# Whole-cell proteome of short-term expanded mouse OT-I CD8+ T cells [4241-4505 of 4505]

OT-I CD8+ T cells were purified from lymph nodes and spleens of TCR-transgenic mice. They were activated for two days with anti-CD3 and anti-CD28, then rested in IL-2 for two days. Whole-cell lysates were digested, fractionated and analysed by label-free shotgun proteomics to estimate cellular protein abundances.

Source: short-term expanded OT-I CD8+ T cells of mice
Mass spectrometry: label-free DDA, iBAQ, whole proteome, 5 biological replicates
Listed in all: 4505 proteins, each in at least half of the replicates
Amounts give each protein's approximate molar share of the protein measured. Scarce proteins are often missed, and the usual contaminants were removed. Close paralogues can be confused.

Mtbp, Mdm2-binding protein [1.4 ppm]
Maoa, Amine oxidase [flavin-containing] A [1.4 ppm, found in 4 of 5]
Pars2, Probable proline--tRNA ligase, mitochondrial [1.3 ppm, found in 4 of 5]
Xpo6, Exportin-6 [1.3 ppm]
Cep250, Centrosome-associated protein CEP250 [1.3 ppm]
Arih2, E3 ubiquitin-protein ligase ARIH2 [1.3 ppm, found in 4 of 5]
Cul4a, Cullin-4A [1.3 ppm]
Ankhd1, Ankyrin repeat and KH domain containing 1 [1.3 ppm, found in 4 of 5]
Arsb, Arylsulfatase B [1.3 ppm]
Bcs1l, Mitochondrial chaperone BCS1 [1.3 ppm]
Vps13a, Intermembrane lipid transfer protein VPS13A [1.3 ppm]
Qtrt2, Queuine tRNA-ribosyltransferase accessory subunit 2 [1.3 ppm, found in 3 of 5]
Slfn2, Schlafen family member 2 [1.3 ppm, found in 4 of 5]
Lin54, Protein lin-54 homolog [1.3 ppm]
Uvrag, UV radiation resistance-associated protein [1.3 ppm]
Gpatch1, G patch domain-containing protein 1 [1.3 ppm]
Cdca2, Cell division cycle-associated protein 2 [1.3 ppm]
Phf3, PHD finger protein 3 [1.3 ppm]
Phrf1, PHD and RING finger domain-containing protein 1 [1.3 ppm]
Zcchc4, rRNA N(6)-adenosine-methyltransferase ZCCHC4 [1.3 ppm]
Trip11, Thyroid hormone receptor interactor 11 [1.3 ppm]
Samd9l, Sterile alpha motif domain-containing protein 9-like [1.3 ppm]
Minpp1, Multiple inositol polyphosphate phosphatase 1 [1.3 ppm]
Arhgap26, Rho GTPase-activating protein 26 [1.3 ppm]
Acss2, Acetyl-coenzyme A synthetase, cytoplasmic [1.2 ppm]
Gys1, Glycogen [starch] synthase, muscle [1.2 ppm, found in 4 of 5]
Rnf214, RING finger protein 214 [1.2 ppm]
Fam111a, Serine protease FAM111A [1.2 ppm, found in 3 of 5]
Spag9, C-Jun-amino-terminal kinase-interacting protein 4 [1.2 ppm]
Tprkb, EKC/KEOPS complex subunit Tprkb [1.2 ppm, found in 4 of 5]
Bod1l, Biorientation of chromosomes in cell division protein 1-like 1 [1.2 ppm, found in 4 of 5]
Tnrc6b, Trinucleotide repeat-containing gene 6B protein [1.2 ppm]
Arhgap18, Rho GTPase-activating protein 18 [1.2 ppm, found in 4 of 5]
Ptpn23, Tyrosine-protein phosphatase non-receptor type 23 [1.2 ppm]
Gga3, ADP-ribosylation factor-binding protein GGA3 [1.2 ppm]
Smarcad1, SWI/SNF-related matrix-associated actin-dependent regulator of chromatin subfamily A containing DEAD/H box 1 [1.2 ppm, found in 4 of 5]
Ehhadh, Peroxisomal bifunctional enzyme [1.2 ppm]
Vars2, Valine--tRNA ligase, mitochondrial [1.2 ppm]
Pik3r4, Phosphoinositide 3-kinase regulatory subunit 4 [1.2 ppm]
Tbc1d22a, TBC1 domain family member 22A [1.2 ppm, found in 4 of 5]
Srcap, Snf2-related CREBBP activator protein [1.2 ppm]
Cux1, Protein CASP [1.2 ppm]
Atad5, ATPase family AAA domain-containing protein 5 [1.2 ppm]
Ppp4r3b, Serine/threonine-protein phosphatase 4 regulatory subunit 3B [1.2 ppm]
Zfp62, Zinc finger protein 62 [1.2 ppm]
Dsp, Desmoplakin [1.2 ppm]
Atxn1, Ataxin-1 [1.2 ppm, found in 4 of 5]
Itgav, Integrin alpha-V [1.2 ppm]
Bptf, Bromodomain PHD finger transcription factor [1.2 ppm]
Usp28, Ubiquitin carboxyl-terminal hydrolase 28 [1.2 ppm]
Melk, Maternal embryonic leucine zipper kinase [1.2 ppm, found in 4 of 5]
Znf592, Zinc finger protein 592 [1.2 ppm]
Dipk2a, Divergent protein kinase domain 2A [1.1 ppm, found in 4 of 5]
Inf2, Inverted formin-2 [1.1 ppm]
Nfatc3, Nuclear factor of activated T-cells, cytoplasmic 3 [1.1 ppm, found in 4 of 5]
Ascc3, Activating signal cointegrator 1 complex subunit 3 [1.1 ppm]
Kansl3, KAT8 regulatory NSL complex subunit 3 [1.1 ppm]
Slain1, SLAIN motif-containing protein 1 [1.1 ppm, found in 3 of 5]
Leng8, Leukocyte receptor cluster member 8 homolog [1.1 ppm]
Ddx11, ATP-dependent DNA helicase DDX11 [1.1 ppm, found in 4 of 5]
Dcaf5, DDB1- and CUL4-associated factor 5 [1.1 ppm]
Galt, Galactose-1-phosphate uridylyltransferase [1.1 ppm, found in 3 of 5]
Rad54l2, Helicase ARIP4 [1.1 ppm]
Tatdn1, Deoxyribonuclease TATDN1 [1.1 ppm, found in 3 of 5]
Ythdc2, 3'-5' RNA helicase YTHDC2 [1.1 ppm]
Tefm, Transcription elongation factor, mitochondrial [1.1 ppm]
Dennd1c, DENN domain-containing protein 1C [1.1 ppm, found in 4 of 5]
Bicra, BRD4-interacting chromatin-remodeling complex-associated protein [1.1 ppm, found in 3 of 5]
Cic, Protein capicua homolog [1.1 ppm]
Arhgef18, Rho guanine nucleotide exchange factor 18 [1.1 ppm]
Tapt1, Transmembrane anterior posterior transformation protein 1 [1.1 ppm, found in 3 of 5]
Ttk, Dual specificity protein kinase TTK [1.1 ppm]
Arid2, AT-rich interactive domain-containing protein 2 [1.1 ppm]
Ly75, Lymphocyte antigen 75 [1.1 ppm]
Rnf14, E3 ubiquitin-protein ligase RNF14 [1.1 ppm, found in 3 of 5]
Cep192, Cep192 protein [1.1 ppm, found in 4 of 5]
Gtf3c1, General transcription factor 3C polypeptide 1 [1.1 ppm]
Mgat2, Alpha-1,6-mannosyl-glycoprotein 2-beta-N-acetylglucosaminyltransferase [1.1 ppm, found in 3 of 5]
Cyfip1, Cytoplasmic FMR1-interacting protein 1 [1.1 ppm]
Ncoa6, Nuclear receptor coactivator 6 [1.1 ppm]
Nsmaf, Protein FAN [1.1 ppm, found in 4 of 5]
Esco2, N-acetyltransferase ESCO2 [1 ppm, found in 4 of 5]
Pgs1, CDP-diacylglycerol--glycerol-3-phosphate 3-phosphatidyltransferase, mitochondrial [1 ppm, found in 4 of 5]
Chuk, Inhibitor of nuclear factor kappa-B kinase subunit alpha [1 ppm]
Syne2, Nesprin-2 [1 ppm]
Snap47, Synaptosomal-associated protein 47 [1 ppm]
Trim26, Tripartite motif-containing protein 26 [1 ppm, found in 4 of 5]
Svil, Supervillin [1 ppm]
Qrsl1, Glutamyl-tRNA(Gln) amidotransferase subunit A, mitochondrial [1 ppm]
Gtf2h3, General transcription factor IIH subunit 3 [1 ppm, found in 4 of 5]
N4bp2, NEDD4-binding protein 2-like 2 [1 ppm]
Zmym2, Zinc finger MYM-type protein 2 [1 ppm]
Phc2, Polyhomeotic-like protein 2 [1 ppm, found in 3 of 5]
Gtpbp2, GTP-binding protein 2 [0.99 ppm]
Exoc5, Exocyst complex component 5 [0.99 ppm, found in 4 of 5]
Pex6, Peroxisomal ATPase PEX6 [0.99 ppm, found in 4 of 5]
Bcas3, BCAS3 microtubule associated cell migration factor [0.98 ppm]
Smarcal1, SWI/SNF-related matrix-associated actin-dependent regulator of chromatin subfamily A-like protein 1 [0.98 ppm]
Slc4a7, Sodium bicarbonate cotransporter 3 [0.98 ppm]
Ipo8, Importin-8 [0.98 ppm]
Tnik, Traf2 and NCK-interacting protein kinase [0.98 ppm]
Dnah12, Dynein axonemal heavy chain 12 [0.97 ppm]
Cep63, Centrosomal protein of 63 kDa [0.97 ppm]
Akr1c13, Aldo-keto reductase family 1 member C13 [0.97 ppm, found in 3 of 5]
Telo2, Telomere length regulation protein TEL2 homolog [0.97 ppm]
Zer1, Protein zer-1 homolog [0.97 ppm, found in 4 of 5]
Hdac6, Protein deacetylase HDAC6 [0.97 ppm]
Ep300, Histone acetyltransferase p300 [0.96 ppm]
Senp7, Sentrin-specific protease 7 [0.95 ppm, found in 3 of 5]
Rab11fip1, Rab11 family-interacting protein 1 [0.95 ppm, found in 4 of 5]
Tbc1d9b, TBC1 domain family member 9B [0.93 ppm]
Scyl1, N-terminal kinase-like protein [0.93 ppm]
Gpbp1, Vasculin [0.92 ppm, found in 4 of 5]
Zmynd8, Zinc finger, MYND-type containing 8 [0.92 ppm]
Cdyl, Chromodomain Y-like protein [0.92 ppm, found in 3 of 5]
Ppp1r12c, Protein phosphatase 1 regulatory subunit 12C [0.91 ppm, found in 4 of 5]
Helz, Probable helicase with zinc finger domain [0.91 ppm]
Rabgef1, Rab5 GDP/GTP exchange factor [0.91 ppm, found in 3 of 5]
Cc2d1a, Coiled-coil and C2 domain-containing protein 1A [0.9 ppm]
Nrde2, Nuclear exosome regulator NRDE2 [0.89 ppm]
Gpsm1, G-protein-signaling modulator 1 [0.89 ppm, found in 4 of 5]
Ubr2, E3 ubiquitin-protein ligase UBR2 [0.88 ppm]
Pitpnm1, Membrane-associated phosphatidylinositol transfer protein 1 [0.87 ppm]
Ltn1, E3 ubiquitin-protein ligase listerin [0.86 ppm]
Dapk2, Death-associated protein kinase 2 [0.86 ppm]
Mfn1, Mitofusin-1 [0.84 ppm]
Ttc7a, Tetratricopeptide repeat protein 7A [0.83 ppm]
Lancl2, LanC-like protein 2 [0.83 ppm, found in 4 of 5]
Paxip1, PAX-interacting protein 1 [0.83 ppm]
Dip2b, Disco-interacting protein 2 homolog B [0.82 ppm]
Scaf1, Splicing factor, arginine/serine-rich 19 [0.82 ppm, found in 4 of 5]
Gstz1, Maleylacetoacetate isomerase [0.82 ppm, found in 4 of 5]
Zzef1, Zinc finger ZZ-type and EF-hand domain-containing protein 1 [0.82 ppm]
Dhx34, Probable ATP-dependent RNA helicase DHX34 [0.82 ppm]
Vps53, Vacuolar protein sorting-associated protein 53 homolog [0.81 ppm, found in 3 of 5]
Cdc20, Cell division cycle protein 20 homolog [0.81 ppm, found in 3 of 5]
Pbxip1, Pre-B-cell leukemia transcription factor-interacting protein 1 [0.81 ppm, found in 3 of 5]
Chd2, Chromodomain-helicase-DNA-binding protein 2 [0.8 ppm]
Sidt1, SID1 transmembrane family member 1 [0.79 ppm, found in 4 of 5]
Trappc11, Trafficking protein particle complex subunit 11 [0.79 ppm]
Taf7, Transcription initiation factor TFIID subunit 7 [0.78 ppm, found in 4 of 5]
Ptpn9, Tyrosine-protein phosphatase non-receptor type 9 [0.78 ppm, found in 4 of 5]
Tsc1, Hamartin [0.77 ppm, found in 4 of 5]
Med12, Mediator of RNA polymerase II transcription subunit 12 [0.77 ppm]
Vwa8, von Willebrand factor A domain-containing protein 8 [0.77 ppm]
Aurka, Aurora kinase A [0.76 ppm, found in 4 of 5]
Trim27, Zinc finger protein RFP [0.75 ppm]
Stx18, Syntaxin-18 [0.75 ppm, found in 3 of 5]
Pcm1, Pericentriolar material 1 protein [0.75 ppm]
Pcf11, Pre-mRNA cleavage complex 2 protein Pcf11 [0.75 ppm, found in 4 of 5]
Gtpbp3, 5-taurinomethyluridine-[tRNA] synthase subunit GTPB3, mitochondrial [0.74 ppm, found in 4 of 5]
Mycbp2, E3 ubiquitin-protein ligase MYCBP2 [0.74 ppm]
Akap10, A-kinase anchor protein 10, mitochondrial [0.73 ppm, found in 3 of 5]
Ttn, Titin [0.72 ppm]
Vps16, Vacuolar protein sorting-associated protein 16 homolog [0.71 ppm, found in 4 of 5]
Lsg1, Large subunit GTPase 1 homolog [0.71 ppm, found in 4 of 5]
Kif13b, Kinesin family member 13B [0.71 ppm]
Col24a1, Collagen alpha-1(XXIV) chain [0.7 ppm, found in 4 of 5]
Il18r1, Interleukin-18 receptor 1 [0.7 ppm, found in 3 of 5]
Ckap2, Cytoskeleton-associated protein 2 [0.69 ppm, found in 4 of 5]
Psme4, Proteasome activator complex subunit 4 [0.69 ppm]
Hacl1, 2-hydroxyacyl-CoA lyase 1 [0.69 ppm, found in 4 of 5]
Slc27a4, Long-chain fatty acid transport protein 4 [0.69 ppm]
Ascc2, Activating signal cointegrator 1 complex subunit 2 [0.68 ppm]
Map3k7, Mitogen-activated protein kinase kinase kinase 7 [0.68 ppm, found in 4 of 5]
Tube1, Tubulin epsilon chain [0.68 ppm, found in 3 of 5]
Llgl1, Lethal(2) giant larvae protein homolog 1 [0.68 ppm]
Usp24, Ubiquitin carboxyl-terminal hydrolase 24 [0.66 ppm]
Cpm, Carboxypeptidase M [0.66 ppm, found in 3 of 5]
Pkmyt1, Membrane-associated tyrosine- and threonine-specific cdc2-inhibitory kinase [0.66 ppm, found in 3 of 5]
Phkg2, Phosphorylase b kinase gamma catalytic chain, liver/testis isoform [0.66 ppm, found in 3 of 5]
Vgll4, Transcription cofactor vestigial-like protein 4 [0.65 ppm, found in 3 of 5]
Kdm2b, Lysine-specific demethylase 2B [0.65 ppm]
Ess2, Splicing factor ESS-2 homolog [0.65 ppm, found in 3 of 5]
Trim24, Transcription intermediary factor 1-alpha [0.64 ppm]
Sorl1, Sortilin-related receptor [0.64 ppm]
Znf654, Zinc finger protein 654 [0.63 ppm]
Mllt6, MLLT6 [0.63 ppm, found in 3 of 5]
Kif18b/Kif18a, Kinesin-like protein KIF18B [0.62 ppm, found in 4 of 5]
Slain2, SLAIN motif-containing protein 2 [0.61 ppm, found in 4 of 5]
Fastkd2, FAST kinase domain-containing protein 2, mitochondrial [0.61 ppm]
Myo1e, Unconventional myosin-Ie [0.61 ppm]
Taf2, Transcription initiation factor TFIID subunit 2 [0.6 ppm]
Trpc4ap, Short transient receptor potential channel 4-associated protein [0.6 ppm, found in 4 of 5]
Trappc8, MKIAA1012 protein [0.59 ppm, found in 4 of 5]
Golga4, Golgin subfamily A member 4 [0.59 ppm]
Pms1, PMS1 homolog 1, mismatch repair system component [0.59 ppm]
Zfc3h1, Zinc finger, C3H1-type containing [0.58 ppm]
Prr14, Proline-rich protein 14 [0.58 ppm, found in 3 of 5]
Dennd4c, DENN domain-containing protein 4C [0.57 ppm]
Cdk5rap1, Mitochondrial tRNA methylthiotransferase CDK5RAP1 [0.57 ppm, found in 4 of 5]
Xiap, E3 ubiquitin-protein ligase XIAP [0.57 ppm, found in 4 of 5]
Gpatch8, G patch domain-containing protein 8 [0.56 ppm, found in 4 of 5]
L2hgdh, L-2-hydroxyglutarate dehydrogenase, mitochondrial [0.55 ppm, found in 3 of 5]
Ercc4, DNA repair endonuclease XPF [0.55 ppm]
Dhx57, Putative ATP-dependent RNA helicase DHX57 [0.55 ppm]
Kmt2a, Histone-lysine N-methyltransferase 2A [0.55 ppm]
Arid4b, AT-rich interactive domain-containing protein 4B [0.54 ppm, found in 4 of 5]
Kmt2b, Histone-lysine N-methyltransferase 2B [0.52 ppm, found in 3 of 5]
Rai1, Retinoic acid-induced protein 1 [0.51 ppm]
Bmp2k, BMP-2-inducible protein kinase [0.51 ppm, found in 4 of 5]
Prrc2b, Protein PRRC2B [0.51 ppm]
Stk11ip, Serine/threonine-protein kinase 11-interacting protein [0.5 ppm]
Edem3, ER degradation-enhancing alpha-mannosidase-like protein 3 [0.49 ppm, found in 3 of 5]
Haspin, Serine/threonine-protein kinase haspin [0.48 ppm, found in 3 of 5]
Pofut2, GDP-fucose protein O-fucosyltransferase 2 [0.47 ppm, found in 3 of 5]
Ahdc1, Transcription factor Gibbin [0.46 ppm]
Pan2, PAN2-PAN3 deadenylation complex catalytic subunit Pan2 [0.46 ppm, found in 4 of 5]
Polr3a, DNA-directed RNA polymerase [0.44 ppm]
Kdm4a, Lysine-specific demethylase 4A [0.44 ppm, found in 3 of 5]
Aff3, AF4/FMR2 family member 3 [0.42 ppm, found in 4 of 5]
Ikbke, Inhibitor of nuclear factor kappa-B kinase subunit epsilon [0.41 ppm, found in 3 of 5]
Mmrn1, Multimerin-1 [0.41 ppm, found in 4 of 5]
Spen, Msx2-interacting protein [0.41 ppm]
Rapgef1, CRK SH3-binding GNRP [0.41 ppm]
Itpkb, Kinase [0.4 ppm, found in 3 of 5]
Tor2a, Torsin-2A [0.4 ppm, found in 3 of 5]
Tent4b, Terminal nucleotidyltransferase 4B [0.4 ppm, found in 3 of 5]
Knl1, Outer kinetochore KNL1 complex subunit KNL1 [0.38 ppm]
Spice1, Spindle and centriole-associated protein 1 [0.37 ppm, found in 3 of 5]
Rassf1, Ras association domain-containing protein 1 [0.35 ppm, found in 3 of 5]
Hps5, BLOC-2 complex member HPS5 [0.35 ppm]
Rabggta, Geranylgeranyl transferase type-2 subunit alpha [0.35 ppm, found in 3 of 5]
Itpr1, Inositol 1,4,5-trisphosphate-gated calcium channel ITPR1 [0.34 ppm]
Ncor2, Nuclear receptor corepressor 2 [0.34 ppm]
Dis3l, DIS3-like exonuclease 1 [0.34 ppm, found in 4 of 5]
Manba, Beta-mannosidase [0.33 ppm, found in 3 of 5]
Nsd1, Histone-lysine N-methyltransferase, H3 lysine-36 specific [0.32 ppm]
Setx, Probable helicase senataxin [0.32 ppm]
Usp11, Ubiquitin carboxyl-terminal hydrolase 11 [0.32 ppm, found in 3 of 5]
Lipe, Hormone-sensitive lipase [0.3 ppm, found in 4 of 5]
Ryr1, Ryanodine receptor 1 [0.29 ppm, found in 3 of 5]
Gon4l, GON-4-like protein [0.29 ppm, found in 4 of 5]
Kansl1, KAT8 regulatory NSL complex subunit 1 [0.29 ppm, found in 3 of 5]
Atr, Serine/threonine-protein kinase ATR [0.28 ppm, found in 4 of 5]
Pdp1, [Pyruvate dehydrogenase [acetyl-transferring]]-phosphatase 1, mitochondrial [0.28 ppm]
Sass6, Spindle assembly abnormal protein 6 homolog [0.28 ppm, found in 4 of 5]
Nlrc5, Protein NLRC5 [0.26 ppm]
Prkdc, DNA-dependent protein kinase catalytic subunit [0.26 ppm]
Golgb1, Golgin B1 [0.25 ppm, found in 4 of 5]
Abcc1, Multidrug resistance-associated protein 1 [0.25 ppm, found in 4 of 5]
Ticrr, Treslin [0.25 ppm, found in 4 of 5]
Tasor, Protein TASOR [0.24 ppm]
Fam91a1, Protein FAM91A1 [0.22 ppm, found in 4 of 5]
Pik3c2a, Phosphatidylinositol 4-phosphate 3-kinase C2 domain-containing subunit alpha [0.21 ppm, found in 3 of 5]
Arhgap11a, Rho GTPase-activating protein 11A [0.21 ppm, found in 3 of 5]
Kidins220, Kinase D-interacting substrate of 220 kDa [0.2 ppm]
Rb1cc1, RB1-inducible coiled-coil protein 1 [0.2 ppm, found in 4 of 5]
Itga2b, Integrin alpha-IIb [0.19 ppm, found in 3 of 5]
Gse1, Genetic suppressor element 1 [0.18 ppm, found in 3 of 5]
Mical3, [F-actin]-monooxygenase MICAL3 [0.18 ppm]
Ect2, Protein ECT2 [0.17 ppm, found in 3 of 5]
Ube3c, Ubiquitin-protein ligase E3C [0.17 ppm, found in 3 of 5]
Kdm5c, Lysine-specific demethylase 5C [0.17 ppm, found in 3 of 5]
Cenpe, Centromere-associated protein E [0.17 ppm]
Vps13c, Intermembrane lipid transfer protein VPS13C [0.15 ppm, found in 4 of 5]
Akap9, A-kinase anchor protein 9 [0.15 ppm]
Brca1, Breast cancer type 1 susceptibility protein homolog [0.15 ppm, found in 3 of 5]
Kmt2d, Histone-lysine N-methyltransferase 2D [0.14 ppm]
Ccdc88c, Protein Daple [0.14 ppm, found in 3 of 5]
Vps33a, Vacuolar protein sorting-associated protein 33A [0.12 ppm, found in 3 of 5]
Smg1, Serine/threonine-protein kinase SMG1 [0.11 ppm, found in 4 of 5]
Chd7, Chromodomain-helicase-DNA-binding protein 7 [0.1 ppm, found in 4 of 5]
Espl1, Separin [0.1 ppm, found in 3 of 5]
Syne1, Nesprin-1 [0.071 ppm]